== LILRB1 (Leukocyte immunoglobulin-like receptor subfamily B member 1), Homo sapiens ==

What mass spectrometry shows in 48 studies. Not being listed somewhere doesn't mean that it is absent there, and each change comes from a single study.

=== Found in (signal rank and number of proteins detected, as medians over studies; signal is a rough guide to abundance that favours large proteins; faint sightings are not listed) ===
• macrophages  rank 980 of 3600 (2 studies, 640 to 1300)
• spleen  rank 1100 of 3200 (1 study)
• tonsil  rank 1400 of 5000 (1 study)
• pleura  rank 1700 of 5500 (1 study)
• iPSC-derived macrophages  rank 2300 of 9100 (1 study)
• HMy2.C1R cells  rank 2100 of 7700 (1 study)
• monocyte-derived macrophages  rank 1800 of 5700 (7 studies, 940 to 4400)
• monocytes  rank 1400 of 3000 (3 studies, 1100 to 2100)
• circulating osteoprogenitor cells  rank 1500 of 2900 (1 study)
• blood neutrophils  rank 2100 of 4200 (4 studies, 490 to 2900)
• intermediate monocytes  rank 2300 of 4100 (1 study)
• mature monocyte-derived dendritic cells (Homo sapiens with human herpesvirus 1)  rank 2200 of 3800 (1 study)
• mature monocyte-derived dendritic cells (Homo sapiens with human herpesvirus 2)  rank 2400 of 3800 (1 study)
• liver  rank 3100 of 5900 (2 studies, 1700 to 4600)
• AML cells  rank 3400 of 6000 (1 study)
• peripheral blood mononuclear cells  rank 3600 of 6300 (1 study)
• Ramos cells  rank 4100 of 6800 (1 study)
• RC-K8 cells  rank 5400 of 7800 (1 study)
• mobilized peripheral blood CD34+ cells  rank 5600 of 8300 (1 study)

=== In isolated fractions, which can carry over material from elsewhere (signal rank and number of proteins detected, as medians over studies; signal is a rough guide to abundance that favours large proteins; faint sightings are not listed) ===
• CD14+ monocytes, cell surface  rank 11 of 500 (1 study)
• monocytes, cell surface  rank 17 of 500 (1 study)
• B cells, cell surface  rank 22 of 380 (1 study)
• plasma cells, cell surface  rank 77 of 3500 (1 study)
• ARH-77 cells, cell surface  rank 69 of 2500 (1 study)
• B cells, cell surface (Homo sapiens with Human gammaherpesvirus 4)  rank 29 of 410 (1 study)
• EBV B lymphoblastoid cells, cell surface  rank 91 of 2700 (1 study)
• BEL-1 cells, cell surface  rank 150 of 2300 (1 study)
• THP-1 cells, cell surface  rank 87 of 540 (1 study)
• monocyte-derived macrophages, cell surface  rank 140 of 890 (1 study)
• TOM-1 cells, cell surface  rank 320 of 2300 (1 study)
• myeloma cell lines, cell surface  rank 200 of 850 (1 study)
• blood plasma, depleted of abundant proteins  rank 400 of 2600 (2 studies, 340 to 470)
• AMO-1 cells, cell surface  rank 440 of 2600 (3 studies, 290 to 480)
• RPMI 8226 cells, cell surface  rank 720 of 3400 (1 study)
• REH cells, cell surface  rank 590 of 2300 (1 study)
• BV-173 cells, cell surface  rank 710 of 2500 (1 study)

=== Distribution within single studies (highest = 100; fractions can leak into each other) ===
• Kupffer cells 100
• EBV B lymphoblastoid cells cell surface 100, BEL-1 cells cell surface 43, TOM-1 cells cell surface 29, REH cells cell surface 9, down to SUP-B15 cells cell surface 2
• COG-LL-356h cells 100, MN-60 cells 51, CCRF-SB cells 45, COG-LL-355h cells 43, down to MOLT-16 cells 6

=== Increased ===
• LPS (24 h) vs unstimulated [human iPSC-derived macrophages (KOLF2 line) differentiated in culture]: 2.1× (n=3)
• M2c (M-CSF, then IL-10) vs M1 (GM-CSF, then LPS and IFN-γ) [primary human monocyte-derived macrophages differentiated in vitro from blood CD14+ monocytes]: 2.6× (n=4)
• CAF-induced MDSC vs immature dendritic cells [monocyte-derived myeloid cells from healthy human blood donors]: 2× (n=3)
• ZNF217 knockout vs wild type [human RC-K8 lymphoma cell clones]: 1.8× (n=4)
• 40 nM bis-HTE-dd-cGAMP for 18 h vs untreated [human THP-1 monocytic cells]: quantified only in bis-HTE-dd-cGAMP (n=4)

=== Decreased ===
• EBV infection (2 days) vs uninfected [primary B cells isolated from human peripheral blood and cultured]: 1.5× (n=3)
• EBV infection (4 days) vs uninfected [primary B cells isolated from human peripheral blood and cultured]: 1.7× (n=3)
• EBV infection (7 days) vs uninfected [primary B cells isolated from human peripheral blood and cultured]: 1.3× (n=3)
• hepatocellular carcinoma tumor vs adjacent non-tumor tissue [liver tissue from patients with hepatocellular carcinoma]: 1.9× (n=124)
• interferon gamma (M1 polarisation) vs M-CSF-only control [surface proteins of human monocyte-derived macrophages differentiated in culture from CD14+ blood monocytes]: 1.7× (n=2)

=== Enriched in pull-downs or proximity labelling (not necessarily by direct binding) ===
• surface biotinylation pull-down vs non-biotinylated control [KMT2A-rearranged B-cell precursor acute lymphoblastic leukemia patient-derived xenograft cells isolated from spleens of NSG mice]: quantified only in Biotinylated (n=11)

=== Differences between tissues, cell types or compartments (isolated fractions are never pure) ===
• RS4;11 B-ALL cells vs EBV B lymphoblastoid cells [Homo sapiens cell surface]: 37× lower (n=3)

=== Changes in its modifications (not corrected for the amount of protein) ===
• S582 phosphorylation (Q8NHL6): additional 10% serum (10 min) vs untreated [human SU-DHL-4 cells]: 2.2× higher (n=4)
• Y533 tyrosine phosphorylation (Q8NHL6): 3-IB-PP1 (15 min) vs DMSO [human TMD8 B-cell lymphoma cells expressing analog-sensitive CSK-T266G]: 3.2× higher (n=2)
• Y533 tyrosine phosphorylation (Q8NHL6): 3-IB-PP1 (120 min) vs DMSO [human TMD8 B-cell lymphoma cells expressing analog-sensitive CSK-T266G]: 2.4× higher (n=2)
• Y533 tyrosine phosphorylation (Q8NHL6): CSK inhibitor (15 min) vs DMSO [human TMD8 B-cell lymphoma cells]: 3.2× higher (n=3)
• Y533 tyrosine phosphorylation (Q8NHL6): CSK inhibitor (120 min) vs DMSO [human TMD8 B-cell lymphoma cells]: 2.7× higher (n=3)
• Y562 tyrosine phosphorylation (Q8NHL6): 3-IB-PP1 (15 min) vs DMSO [human TMD8 B-cell lymphoma cells expressing analog-sensitive CSK-T266G]: 2.3× higher (n=2)
• Y562 tyrosine phosphorylation (Q8NHL6): CSK inhibitor (15 min) vs DMSO [human TMD8 B-cell lymphoma cells]: 4.5× higher (n=3)
• Y562 tyrosine phosphorylation (Q8NHL6): CSK inhibitor (120 min) vs DMSO [human TMD8 B-cell lymphoma cells]: 2.9× higher (n=3)